# Pseudomonas aeruginosa hisF (Imidazole glycerol phosphate synthase subunit HisF)

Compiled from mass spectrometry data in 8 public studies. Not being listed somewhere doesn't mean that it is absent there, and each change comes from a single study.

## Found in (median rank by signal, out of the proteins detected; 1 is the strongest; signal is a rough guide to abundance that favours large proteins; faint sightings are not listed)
• pellicle biofilm [#500 of 1800 (1 study)]
• cultured cells [#1000 of 2600 (8 studies, middle half 850 to 1400)]

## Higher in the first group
• nutrient-replete growth vs 48 h nitrogen starvation [Pseudomonas aeruginosa UCBPP-PA14 cells in MOPS minimal medium]: 3.2x (n=4)